## Campesterol

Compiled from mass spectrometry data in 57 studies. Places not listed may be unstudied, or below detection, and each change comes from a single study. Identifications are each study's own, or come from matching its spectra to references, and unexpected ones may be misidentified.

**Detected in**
- blood plasma (Homo sapiens)  12 studies
- blood serum (Mus musculus)  8 studies
- feces (Homo sapiens)  4 studies
- blood plasma (Mus musculus)  4 studies
- heart (Mus musculus)  3 studies
- cecal contents (Mus musculus)  3 studies
- blood serum (Homo sapiens)  2 studies
- embryo (Hordeum vulgare)  2 studies
- skeletal muscle (Mus musculus)  2 studies
- lung (Mus musculus)  2 studies
- liver (Mus musculus)  2 studies
- feces (Mus musculus)  2 studies
- colon contents (Mus musculus)  2 studies
- blood plasma (Rattus norvegicus)  2 studies
- right ventricle (Rattus norvegicus)  2 studies
- feces (microbial community with Homo sapiens)  2 studies
- edible part (Allium cepa)  1 study
- shoot (Arabidopsis thaliana)  1 study
- biceps femoris muscle (Canis lupus familiaris)  1 study
- long digital extensor muscle (Canis lupus familiaris)  1 study
- edible part (Capsicum annuum)  1 study
- edible part (Cicer arietinum)  1 study
- edible part (Daucus carota)  1 study
- edible part (Glycine max)  1 study
- liver (Homo sapiens)  1 study
- blood serum (Homo sapiens with Plasmodium falciparum)  1 study
- edible part (Lactuca sativa)  1 study
- seed (Lens culinaris)  1 study
- edible part (Malus domestica)  1 study
- hindbrain (Mus musculus)  1 study
- heart left ventricle (Mus musculus)  1 study
- cecal contents (Mus musculus with Clostridioides difficile)  1 study
- blood (Mus musculus)  1 study
- small intestine contents (Mus musculus)  1 study
- blood plasma (Mus musculus with Plasmodium chabaudi)  1 study
- cecum (Mus musculus with Escherichia coli)  1 study
- cecum (Mus musculus)  1 study
- colon mucosa (Mus musculus)  1 study
- stomach contents (Mus musculus)  1 study
- proximal small intestine contents (Mus musculus)  1 study
- mid small intestine contents (Mus musculus)  1 study
- distal small intestine contents (Mus musculus)  1 study
- edible part (Musa acuminata)  1 study
- leaf (Nicotiana tabacum)  1 study
- leaf (Nicotiana tabacum with Cucumber mosaic virus)  1 study
- edible part (Ocimum basilicum)  1 study
- leaf (Panicum maximum)  1 study
- edible part (Phaseolus vulgaris)  1 study
- edible part (Prunus persica)  1 study
- heart (Rattus norvegicus)  1 study
- brain (Rattus norvegicus)  1 study
- liver (Rattus norvegicus)  1 study
- hippocampus (Rattus norvegicus)  1 study
- jejunum (Sus scrofa)  1 study
- seed (Vigna unguiculata)  1 study
- edible part (Zea mays)  1 study

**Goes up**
- EDTA blood plasma of 10-month-old male db/db mice vs EDTA blood plasma of 10-month-old male db/m mice | db/db diabetic vs db/m control, both at daytime (ZT5) | 2.7× (n=4)
- EDTA blood plasma of 10-month-old male db/db mice vs EDTA blood plasma of 10-month-old male db/m mice | db/db diabetic vs db/m control, both at night (ZT17) | 1.9× (n=3)
- serum of male C57BL/6 STAM-model mice at 7 weeks of age | STZ plus high-fat diet (STAM) vs control at 7 weeks of age | 3.3× (n=5)
- serum of male C57BL/6 STAM-model mice at 10 weeks of age | STZ plus high-fat diet (STAM) vs control at 10 weeks of age | 2.1× (n=5)
- heart tissue of 1-year-old rats | human amylin transgenic (HIP) vs wild type | 1.7× (n=8)
- liver of 1-year-old rats | human amylin transgenic (HIP) vs wild type | 1.5× (n=10)
- seeds of cowpea (Vigna unguiculata) | germinated 24 h (30 °C, 6 h light, 110% water) vs soaked 5 h | 1.6× (n=3)

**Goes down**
- serum of 6-week-old female CB-17 SCID mice | high-fat diet vs normal diet | 1.6× (n=5)
- brain of 1-year-old rats | HIP human amylin transgenic vs wild type | 3.6× (n=10)
- leaves of Nicotiana tabacum (White Burley) plants | M-CMV infection (vein clearing stage) vs uninfected control | 4.2× (n=4)